Leishmania donovani LDBPK_230010 (Uncharacterized protein)

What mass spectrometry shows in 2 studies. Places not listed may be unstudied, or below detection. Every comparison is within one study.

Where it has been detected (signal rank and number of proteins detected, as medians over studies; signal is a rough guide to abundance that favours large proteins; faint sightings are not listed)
cultured cells; #3900 of 5800 (2 studies, 3800 to 3900)

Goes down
Leishmania donovani ornithine decarboxylase deletion (del-odc) promastigotes; 24 h putrescine starvation vs putrescine-supplemented 0 h: 1.4x (n=3)
Leishmania donovani ornithine decarboxylase deletion (del-odc) promastigotes; 48 h putrescine starvation vs putrescine-supplemented 0 h: 1.3x (n=3)
Leishmania donovani spermidine synthase deletion (del-spdsyn) promastigotes; 48 h spermidine starvation vs spermidine-supplemented 0 h: 1.4x (n=3)